**CAMPLR22A2D_LOCUS3646 (Genome assembly chromosome: II) in Triticum aestivum [A0A2X0TY93]**

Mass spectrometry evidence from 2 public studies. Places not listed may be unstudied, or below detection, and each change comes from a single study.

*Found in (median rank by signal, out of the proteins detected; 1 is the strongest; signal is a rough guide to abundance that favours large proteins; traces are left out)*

leaf: rank 760 of 4100 (1 study)
root: rank 1100 of 6100 (1 study)

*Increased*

drought (20% PEG-6000, 8 days) vs control, in leaves of hydroponically grown wheat seedlings (cultivar Leningradskaya 6): 1.7x (n=3)